# C4b-binding protein beta chain (C4bpb), Rattus norvegicus [Q63515]

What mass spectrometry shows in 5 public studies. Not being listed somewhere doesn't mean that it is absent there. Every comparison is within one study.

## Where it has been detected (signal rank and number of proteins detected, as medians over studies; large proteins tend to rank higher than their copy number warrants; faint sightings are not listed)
• glomerulus | #910 of 6200 (1 study)

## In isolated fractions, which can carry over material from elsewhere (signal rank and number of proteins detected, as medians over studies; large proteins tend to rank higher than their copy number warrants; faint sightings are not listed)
• liver, microsomes | #1500 of 5400 (1 study)

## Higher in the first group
• left ventricular myocardium of adult male Sprague-Dawley rats | 4 h after 13.5 min ischemia-reperfusion vs early time point, without preconditioning | 2.6× (n=8)
• liver of adult female Wistar rats | pregnancy (day 18 of gestation) vs non-pregnant | 1.9× (n=7)
• lung tissue of rats | 3 h after oleic acid vs before treatment | 4.7× (n=3)
• lung tissue of rats | 6 h after oleic acid vs before treatment | 4.2× (n=3)

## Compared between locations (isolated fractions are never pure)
• Rattus norvegicus | tubules vs glomeruli, after ex vivo perifusion | 130× lower (n=3)